Hemolymph plasma proteome of uninfected adult female Anopheles gambiae mosquitoes (1 to 226 of 904)

Adult female Anopheles gambiae mosquitoes were blood-fed on an uninfected mouse, and hemolymph was collected 19 days later by flushing the body cavity with saline. Cells and debris were removed by centrifugation, and the cell-free plasma was profiled by label-free mass spectrometry. These mosquitoes are controls for mosquitoes fed on mice carrying the rodent malaria parasite Plasmodium berghei.

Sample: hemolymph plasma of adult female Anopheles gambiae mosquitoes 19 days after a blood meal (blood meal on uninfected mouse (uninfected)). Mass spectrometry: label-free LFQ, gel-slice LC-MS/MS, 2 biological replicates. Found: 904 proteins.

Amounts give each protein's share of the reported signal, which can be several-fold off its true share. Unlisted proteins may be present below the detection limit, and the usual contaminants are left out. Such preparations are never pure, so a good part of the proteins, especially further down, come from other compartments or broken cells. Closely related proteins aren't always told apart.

lipophorin (AGAP001826) [transcript=AGAP001826-RA]: 74000 ppm; prophenoloxidase 6 (AGAP004977) [transcript=AGAP004977-RA]: 71000 ppm; glyceraldehyde 3-phosphate dehydrogenase (AGAP009623) [transcript=AGAP009623-RA]: 69000 ppm; prophenoloxidase 2 (AGAP006258) [transcript=AGAP006258-RA]: 41000 ppm; gelsolin (AGAP011369) [transcript=AGAP011369-RA]: 29000 ppm; Enolase (AGAP007827) [transcript=AGAP007827-RB]: 28000 ppm; unspecified product (AGAP029820) [transcript=AGAP029820-RB]: 26000 ppm; fructose biphosphate aldolase (AGAP002564) [transcript=AGAP002564-RE]: 25000 ppm; starch phosphorylase (AGAP007939) [transcript=AGAP007939-RA]: 22000 ppm; CLIP-domain serine protease (AGAP003250) [transcript=AGAP003250-RA]: 19000 ppm.
glycerol-3-phosphate dehydrogenase (NAD+) (AGAP007593) [transcript=AGAP007593-RB]: 18000 ppm; CLIP-domain serine protease (AGAP010968) [transcript=AGAP010968-RA]: 17000 ppm; Elongation factor 1-alpha (AGAP007406) [transcript=AGAP007406-RA]: 17000 ppm; yellow protein (AGAP003095) [transcript=AGAP003095-RA]: 16000 ppm; CLIP-domain serine protease (AGAP011788) [transcript=AGAP011788-RA]: 16000 ppm; thioester-containing protein 15 (AGAP008364) [transcript=AGAP008364-RG]: 15000 ppm; acetyl-CoA acyltransferase (AGAP011827) [transcript=AGAP011827-RA]: 15000 ppm; CLIP-domain serine protease (AGAP011789) [transcript=AGAP011789-RA]: 15000 ppm; Phosphoglycerate kinase (AGAP008802) [transcript=AGAP008802-RA]: 14000 ppm; Transferrin (AGAP000376) [transcript=AGAP000376-RA]: 12000 ppm.
imaginal disc growth factor 2 (AGAP008060) [transcript=AGAP008060-RA]: 12000 ppm; pyruvate kinase (AGAP004596) [transcript=AGAP004596-RA]: 11000 ppm; CLIP-domain serine protease (AGAP011792) [transcript=AGAP011792-RA]: 9700 ppm; prophenoloxidase 9 (AGAP004978) [transcript=AGAP004978-RA]: 9400 ppm; serine protease inhibitor (serpin) 9 (AGAP003139) [transcript=AGAP003139-RA]: 8700 ppm; imaginal disc growth factor 4 (AGAP008061) [transcript=AGAP008061-RA]: 8100 ppm; Aminoacylase (AGAP000679) [transcript=AGAP000679-RA]: 8000 ppm; angiotensin-converting enzyme 2 (AGAP009751) [transcript=AGAP009751-RA]: 7700 ppm; phosphoglucose isomerase (glucose-6-phosphate isomerase) (AGAP012167) [transcript=AGAP012167-RA]: 7600 ppm; UTP--glucose-1-phosphate uridylyltransferase (AGAP001257) [transcript=AGAP001257-RA]: 6700 ppm.
Actin-5C (AGAP000651) [transcript=AGAP000651-RA]: 6400 ppm; phosphoglucomutase (AGAP005860) [transcript=AGAP005860-RA]: 6000 ppm; prophenoloxidase 5 (AGAP012616) [transcript=AGAP012616-RA]: 6000 ppm; Cystathionine beta-synthase (AGAP000162) [transcript=AGAP000162-RA]: 6000 ppm; unspecified product (AGAP010658) [transcript=AGAP010658-RA]: 5400 ppm; glycine hydroxymethyltransferase (AGAP001065) [transcript=AGAP001065-RH]: 5200 ppm; serine protease inhibitor (serpin) 11 (AGAP001377) [transcript=AGAP001377-RA]: 4800 ppm; Triosephosphate isomerase (AGAP001630) [transcript=AGAP001630-RA]: 4400 ppm; prophenoloxidase 8 (AGAP004976) [transcript=AGAP004976.R46]: 4100 ppm; 1,4-alpha-glucan branching enzyme (AGAP010428) [transcript=AGAP010428-RA]: 4000 ppm.
poly(U)-specific endoribonuclease (AGAP002925) [transcript=AGAP002925-RC]: 3800 ppm; tubulin alpha-4A chain (AGAP001219) [transcript=AGAP001219-RA]: 3600 ppm; 4-hydroxyphenylpyruvate dioxygenase (AGAP004802) [transcript=AGAP004802-RA]: 3400 ppm; 3-glucan binding protein (AGAP004455) [transcript=AGAP004455-RA]: 3200 ppm; Adenosylhomocysteinase (AGAP000719) [transcript=AGAP000719-RA]: 3100 ppm; heat shock 70kDa protein 1/8 (AGAP002076) [transcript=AGAP002076-RA]: 2900 ppm; unspecified product (AGAP001662) [transcript=AGAP001662-RA]: 2800 ppm; malate dehydrogenase (AGAP009510) [transcript=AGAP009510-RA]: 2700 ppm; glycogen debranching enzyme (AGAP001200) [transcript=AGAP001200-RB]: 2700 ppm; Amidophosphoribosyltransferase (AGAP000179) [transcript=AGAP000179-RC]: 2700 ppm.
fumarate hydratase, class II (AGAP001884) [transcript=AGAP001884.R526]: 2700 ppm; fatty acid synthase, animal type (AGAP009176) [transcript=AGAP009176-RA]: 2700 ppm; unspecified product (AGAP013005) [transcript=AGAP013005-RA]: 2600 ppm; transketolase (AGAP011161) [transcript=AGAP011161-RA]: 2600 ppm; ferritin heavy chain (AGAP002465) [transcript=AGAP002465-RA]: 2600 ppm; unspecified product (AGAP007457) [transcript=AGAP007457-RA]: 2400 ppm; unspecified product (AGAP029749) [transcript=AGAP029749-RB]: 2400 ppm; unspecified product (AGAP003691) [transcript=AGAP003691-RA]: 2300 ppm; Tubulin beta chain (AGAP005293) [transcript=AGAP005293-RA]: 2300 ppm; Phosphoserine aminotransferase (AGAP004598) [transcript=AGAP004598-RA]: 2300 ppm.
Xaa-Pro dipeptidase (AGAP004775) [transcript=AGAP004775-RB]: 2200 ppm; leucine-rich immune protein (Short) (AGAP007455) [transcript=AGAP007455-RA]: 2200 ppm; CLIP-domain serine protease (AGAP004855) [transcript=AGAP004855-RA]: 2200 ppm; CLIP-domain serine protease (AGAP028728) [transcript=AGAP028728-RA]: 2200 ppm; CLIP-domain serine protease (AGAP003057) [transcript=AGAP003057-RA]: 2100 ppm; unspecified product (AGAP006275) [transcript=AGAP006275-RA]: 2000 ppm; unspecified product (AGAP007737) [transcript=AGAP007737-RA]: 2000 ppm; unspecified product (AGAP002032) [transcript=AGAP002032-RA]: 2000 ppm; Vitellogenin domain-containing protein (AGAP008369) [transcript=AGAP008369-RA]: 1900 ppm; Anopheles Plasmodium-responsive Leucine-Rich Repeat 1C (AGAP007033) [transcript=AGAP007033-RA]: 1900 ppm.
leucine-rich immune protein (Short) (AGAP007453) [transcript=AGAP007453-RA]: 1900 ppm; fumarylacetoacetase (AGAP005865) [transcript=AGAP005865-RA]: 1900 ppm; thioredoxin reductase (AGAP000565) [transcript=AGAP000565-RC]: 1800 ppm; unspecified product (AGAP006278) [transcript=AGAP006278-RA]: 1800 ppm; ATP citrate lyase (AGAP010156) [transcript=AGAP010156-RA]: 1800 ppm; 6-phosphogluconate dehydrogenase, decarboxylating (AGAP004197) [transcript=AGAP004197-RA]: 1800 ppm; trehalose 6-phosphate synthase/phosphatase (AGAP008227) [transcript=AGAP008227-RA]: 1700 ppm; 2,3-bisphosphoglycerate-dependent phosphoglycerate mutase (AGAP001420) [transcript=AGAP001420-RA]: 1700 ppm; serine protease inhibitor (serpin) 2 (AGAP006911) [transcript=AGAP006911-RA]: 1700 ppm; Thioester-containing protein 1 (AGAP010815) [transcript=AGAP010815-RA]: 1600 ppm.
CLIP-domain serine protease (AGAP003251) [transcript=AGAP003251-RA]: 1600 ppm; unspecified product (AGAP008807) [transcript=AGAP008807-RA]: 1600 ppm; elongation factor 2 (AGAP009441) [transcript=AGAP009441-RB]: 1600 ppm; CLIP-domain serine protease (AGAP011780) [transcript=AGAP011780-RA]: 1600 ppm; xanthine dehydrogenase/oxidase (AGAP007918) [transcript=AGAP007918-RA]: 1500 ppm; fructose-1,6-biphosphatase (AGAP009173) [transcript=AGAP009173-RA]: 1500 ppm; hexokinase (AGAP029633) [transcript=AGAP029633-RC]: 1500 ppm; beta-ureidopropionase (AGAP010229) [transcript=AGAP010229-RA]: 1500 ppm; serine protease inhibitor (serpin) 4 (AGAP009670) [transcript=AGAP009670-RB]: 1400 ppm; Protein yellow (AGAP004324) [transcript=AGAP004324-RA]: 1400 ppm.
thioester-containing protein 4 (AGAP010812) [transcript=AGAP010812-RA]: 1400 ppm; unspecified product (AGAP009556) [transcript=AGAP009556-RA]: 1400 ppm; aconitate hydratase 1 / homoaconitase (AGAP007852) [transcript=AGAP007852-RB]: 1400 ppm; phosphoribosylformylglycinamidine synthase (AGAP002091) [transcript=AGAP002091-RA]: 1400 ppm; eukaryotic translation elongation factor 1 alpha 1 (AGAP003541) [transcript=AGAP003541-RC]: 1400 ppm; Isocitrate dehydrogenase (AGAP006660) [transcript=AGAP006660-RC]: 1400 ppm; Isocitrate dehydrogenase (AGAP003168) [transcript=AGAP003168-RA]: 1400 ppm; eukaryotic translation initiation factor 4A, isoform 2 (AGAP009863) [transcript=AGAP009863-RA]: 1400 ppm; CLIP-domain serine protease (AGAP011791) [transcript=AGAP011791-RA]: 1400 ppm; Catalase (AGAP004904) [transcript=AGAP004904.R39]: 1400 ppm.
glucose dehydrogenase (acceptor) (AGAP002557) [transcript=AGAP002557-RA]: 1300 ppm; PKS_ER domain-containing protein (AGAP009224) [transcript=AGAP009224-RF]: 1300 ppm; elongation factor 1-gamma (AGAP000883) [transcript=AGAP000883-RA]: 1300 ppm; ATP-dependent 6-phosphofructokinase (AGAP007642) [transcript=AGAP007642-RC]: 1300 ppm; Pyruvate carboxylase (AGAP004742) [transcript=AGAP004742-RA]: 1300 ppm; alanine transaminase (AGAP000901) [transcript=AGAP000901-RA]: 1300 ppm; phosphoribosylamine--glycine ligase / phosphoribosylglycinamide formyltransfer (AGAP009786) [transcript=AGAP009786-RA]: 1300 ppm; D-xylulose reductase A (AGAP003581) [transcript=AGAP003581-RA]: 1300 ppm; xylulokinase (AGAP000220) [transcript=AGAP000220-RA]: 1300 ppm; Heat shock protein 83 (AGAP006958) [transcript=AGAP006958-RA]: 1200 ppm.
prophenoloxidase activating factor (AGAP010730) [transcript=AGAP010730-RA]: 1200 ppm; unspecified product (AGAP007663) [transcript=AGAP007663-RA]: 1200 ppm; unspecified product (AGAP009604) [transcript=AGAP009604.R804]: 1200 ppm; Ester hydrolase C11orf54 (AGAP006729) [transcript=AGAP006729-RA]: 1200 ppm; Transaldolase (AGAP011800) [transcript=AGAP011800-RA]: 1200 ppm; malate dehydrogenase (oxaloacetate-decarboxylating)(NADP+) (AGAP000184) [transcript=AGAP000184-RB]: 1200 ppm; carboxylesterase (AGAP005837) [transcript=AGAP005837-RA]: 1100 ppm; tubulin beta-chain (AGAP010929) [transcript=AGAP010929-RA]: 1100 ppm; Bifunctional purine biosynthesis protein (AGAP001423) [transcript=AGAP001423-RA]: 1100 ppm; leucine-rich immune protein (Long) (AGAP006348) [transcript=AGAP006348-RA]: 1100 ppm.
L-gulonate 3-dehydrogenase (AGAP013544) [transcript=AGAP013544-RA]: 1100 ppm; argininosuccinate lyase (AGAP008141) [transcript=AGAP008141-RA]: 1100 ppm; secreted ferritin G subunit (AGAP002464) [transcript=AGAP002464-RA]: 1100 ppm; unspecified product (AGAP004638) [transcript=AGAP004638-RA]: 1000 ppm; ribose-phosphate pyrophosphokinase (AGAP004890) [transcript=AGAP004890-RB]: 1000 ppm; unspecified product (AGAP003767) [transcript=AGAP003767-RA]: 1000 ppm; leucine-rich immune protein (Coil-less) (AGAP005693) [transcript=AGAP005693-RA]: 1000 ppm; serine protease inhibitor (serpin) 3 (AGAP006910) [transcript=AGAP006910-RA]: 990 ppm; C-1-tetrahydrofolate synthase, mitochondrial precursor (AGAP002830) [transcript=AGAP002830-RA]: 980 ppm; glutamate synthase (NADPH/NADH) (AGAP006360) [transcript=AGAP006360-RB]: 960 ppm.
Citrate synthase (AGAP012048) [transcript=AGAP012048-RA]: 950 ppm; aldehyde dehydrogenase family 7 member A1 (AGAP000881) [transcript=AGAP000881-RA]: 910 ppm; F-type H+-transporting ATPase subunit alpha (AGAP005134) [transcript=AGAP005134-RA]: 910 ppm; carboxypeptidase D (AGAP002414) [transcript=AGAP002414-RA]: 900 ppm; L-iditol 2-dehydrogenase (AGAP003584) [transcript=AGAP003584-RA]: 900 ppm; Regucalcin protein (AGAP001501) [transcript=AGAP001501-RB]: 890 ppm; CLIP-domain serine protease (AGAP010530) [transcript=AGAP010530-RA]: 880 ppm; yellow protein (AGAP010280) [transcript=AGAP010280-RA]: 880 ppm; Class A Scavenger Receptor (SRCR domain) with Serine Protease domain. (AGAP005625) [transcript=AGAP005625-RA]: 860 ppm; chitinase (AGAP013260) [transcript=AGAP013260-RA]: 860 ppm.
phosphoribosylaminoimidazole carboxylase (AGAP000180) [transcript=AGAP000180-RA]: 840 ppm; glycogen(starch) synthase (AGAP002586) [transcript=AGAP002586-RA]: 830 ppm; unspecified product (AGAP001989) [transcript=AGAP001989-RA]: 820 ppm; 40S ribosomal protein S8 (AGAP002437) [transcript=AGAP002437-RA]: 820 ppm; Phenoloxidase inhibitor protein (AGAP004674) [transcript=AGAP004674-RA]: 800 ppm; D-3-phosphoglycerate dehydrogenase (AGAP008849) [transcript=AGAP008849-RA]: 800 ppm; dihydrolipoamide dehydrogenase (AGAP011629) [transcript=AGAP011629-RA]: 780 ppm; Rab GDP dissociation inhibitor beta (AGAP010025) [transcript=AGAP010025-RA]: 760 ppm; peptidyl-prolyl isomerase F (cyclophilin D) (AGAP000462) [transcript=AGAP000462-RB]: 760 ppm; 60S ribosomal protein L40 (AGAP007927) [transcript=AGAP007927-RA]: 750 ppm.
acetyl-CoA carboxylase / biotin carboxylase (AGAP005175) [transcript=AGAP005175-RB]: 740 ppm; prophenoloxidase 3 (AGAP004975) [transcript=AGAP004975-RA]: 740 ppm; 40S ribosomal protein S6 (AGAP002919) [transcript=AGAP002919-RA]: 740 ppm; bleomycin hydrolase (AGAP001341) [transcript=AGAP001341-RA]: 740 ppm; nimrod B2 (AGAP029054) [transcript=AGAP029054-RA]: 720 ppm; V-type proton ATPase catalytic subunit A (AGAP003153) [transcript=AGAP003153-RD]: 720 ppm; ATP synthase subunit beta (AGAP029205) [transcript=AGAP029205-RA]: 710 ppm; Aldo_ket_red domain-containing protein (AGAP029732) [transcript=AGAP029732-RA]: 710 ppm; AMP dependent ligase (AGAP009159) [transcript=AGAP009159-RA]: 700 ppm; aspartate aminotransferase, cytoplasmic (AGAP004142) [transcript=AGAP004142-RA]: 700 ppm.
UDP-glucose 4-epimerase (AGAP012261) [transcript=AGAP012261-RA]: 700 ppm; Cytoplasmic actin (AGAP011515) [transcript=AGAP011515-RA]: 700 ppm; carboxylesterase (AGAP006726) [transcript=AGAP006726-RA]: 700 ppm; Adenylosuccinate lyase (AGAP002378) [transcript=AGAP002378-RA]: 680 ppm; 60S ribosomal protein L3 (AGAP003556) [transcript=AGAP003556-RA]: 670 ppm; 60S ribosomal protein L14 (AGAP005991) [transcript=AGAP005991-RA]: 670 ppm; adenylate kinase (AGAP009317) [transcript=AGAP009317-RB]: 660 ppm; 40S ribosomal protein S4 (AGAP006871) [transcript=AGAP006871-RA]: 660 ppm; NAD-dependent malate dehydrogenase (AGAP001903) [transcript=AGAP001903-RA]: 640 ppm; Tyrosine 3-monooxygenase/tryptophan 5-monooxygenase activation protein, beta polypeptide 2 (AGAP007643) [transcript=AGAP007643-RA]: 630 ppm.
Spondin-1 (AGAP011765) [transcript=AGAP011765-RA]: 630 ppm; unspecified product (AGAP009388) [transcript=AGAP009388-RB]: 620 ppm; heme peroxidase 2 (AGAP009033) [transcript=AGAP009033-RA]: 620 ppm; annexin B9 (AGAP003790) [transcript=AGAP003790-RE]: 600 ppm; glycine N-methyltransferase (AGAP002198) [transcript=AGAP002198-RA]: 600 ppm; S-(hydroxymethyl)glutathione dehydrogenase (AGAP010499) [transcript=AGAP010499-RA]: 600 ppm; nucleoside-diphosphate kinase (AGAP007120) [transcript=AGAP007120-RA]: 600 ppm; leucine-rich immune protein (Long) (AGAP007039) [transcript=AGAP007039-RA]: 590 ppm; staphylococcal nuclease domain-containing protein 1 (AGAP005672) [transcript=AGAP005672-RA]: 590 ppm; unspecified product (AGAP009251) [transcript=AGAP009251-RA]: 580 ppm.
acyl-CoA dehydrogenase (AGAP005662) [transcript=AGAP005662-RA]: 580 ppm; unspecified product (AGAP010415) [transcript=AGAP010415-RA]: 580 ppm; alpha 1,3-glucosidase (AGAP000862) [transcript=AGAP000862-RA]: 580 ppm; D-xylulose reductase A (AGAP003582) [transcript=AGAP003582-RA]: 570 ppm; unspecified product (AGAP009110) [transcript=AGAP009110-RA]: 570 ppm; prophenoloxidase 4 (AGAP004981) [transcript=AGAP004981-RA]: 570 ppm; UDPglucose--hexose-1-phosphate uridylyltransferase (AGAP004451) [transcript=AGAP004451-RA]: 570 ppm; unspecified product (AGAP002341) [transcript=AGAP002341-RA]: 560 ppm; unspecified product (AGAP011053) [transcript=AGAP011053-RA]: 560 ppm; thioester-containing protein 6 (AGAP010814) [transcript=AGAP010814-RA]: 560 ppm.
dihydrodiol dehydrogenase / D-xylose 1-dehydrogenase (NADP) (AGAP009945) [transcript=AGAP009945-RA]: 560 ppm; glucose dehydrogenase (acceptor) (AGAP003785) [transcript=AGAP003785-RD]: 550 ppm; transitional endoplasmic reticulum ATPase (AGAP005630) [transcript=AGAP005630-RA]: 550 ppm; unspecified product (AGAP003960) [transcript=AGAP003960-RA]: 550 ppm; carboxylesterase (AGAP006228) [transcript=AGAP006228-RA]: 540 ppm; S-adenosylmethionine synthetase (AGAP009447) [transcript=AGAP009447-RJ]: 540 ppm; V-type H+-transporting ATPase subunit B (AGAP002884) [transcript=AGAP002884-RA]: 530 ppm; CYTOSOL_AP domain-containing protein (AGAP007809) [transcript=AGAP007809-RA]: 520 ppm; unspecified product (AGAP004944) [transcript=AGAP004944-RB]: 520 ppm; Failed axon connections protein (AGAP011334) [transcript=AGAP011334-RA]: 510 ppm.
Alanyl-tRNA synthetase (AGAP009701) [transcript=AGAP009701-RA]: 510 ppm; 60S ribosomal protein L4 (AGAP002306) [transcript=AGAP002306-RA]: 510 ppm; Glucose-6-phosphate 1-dehydrogenase (AGAP010739) [transcript=AGAP010739-RA]: 500 ppm; aldehyde reductase (AGAP011050) [transcript=AGAP011050-RA]: 500 ppm; 5-nucleotidase (AGAP000380) [transcript=AGAP000380-RB]: 490 ppm; ribonuclease UK114 (AGAP005327) [transcript=AGAP005327-RA]: 490 ppm; Nitrilase homolog 2 (AGAP013231) [transcript=AGAP013231-RA]: 480 ppm; unspecified product (AGAP012577) [transcript=AGAP012577-RA]: 480 ppm; CLIP-domain serine protease (AGAP004148) [transcript=AGAP004148-RA]: 470 ppm; pancreatic triacylglycerol lipase (AGAP004794) [transcript=AGAP004794-RA]: 470 ppm.
guanine nucleotide-binding protein subunit beta-like protein (AGAP010173) [transcript=AGAP010173-RA]: 460 ppm; serine protease inhibitor (serpin) 10 (AGAP005246) [transcript=AGAP005246.R166]: 460 ppm; Sphingomyelin phosphodiesterase (AGAP008096) [transcript=AGAP008096-RA]: 460 ppm; 60S ribosomal protein L18a (AGAP012284) [transcript=AGAP012284-RA]: 460 ppm; thioester-containing protein 14 (AGAP008368) [transcript=AGAP008368-RA]: 450 ppm; Vanin-like protein 1 (AGAP010733) [transcript=AGAP010733.R128]: 450 ppm; 60S ribosomal protein L5 (AGAP009031) [transcript=AGAP009031-RA]: 450 ppm; phosphorylase kinase alpha/beta subunit (AGAP000708) [transcript=AGAP000708.R364]: 450 ppm; CLIP-domain serine protease (AGAP011781) [transcript=AGAP011781-RA]: 450 ppm; puromycin-sensitive aminopeptidase (AGAP005728) [transcript=AGAP005728-RA]: 450 ppm.
unspecified product (AGAP008810) [transcript=AGAP008810-RA]: 450 ppm; seryl-tRNA synthetase (AGAP008265) [transcript=AGAP008265-RA]: 430 ppm; glycine dehydrogenase (AGAP003321) [transcript=AGAP003321-RA]: 430 ppm; leucyl aminopeptidase (AGAP003475) [transcript=AGAP003475-RB]: 420 ppm; Proliferation-associated 2G4 (AGAP005108) [transcript=AGAP005108-RA]: 420 ppm; cofilin (AGAP012056) [transcript=AGAP012056-RB]: 420 ppm.

Lipophorin, the main lipid carrier of insect blood, ranks highest, alongside immune proteins: prophenoloxidases that drive melanization, CLIP-domain serine proteases that activate them, serpins and thioester-containing protein 15. Glycolytic enzymes such as glyceraldehyde 3-phosphate dehydrogenase, enolase and aldolase are also very abundant. Because hemolymph was collected by perfusion, some cytoplasmic proteins may come from hemocytes or from tissue damaged during collection.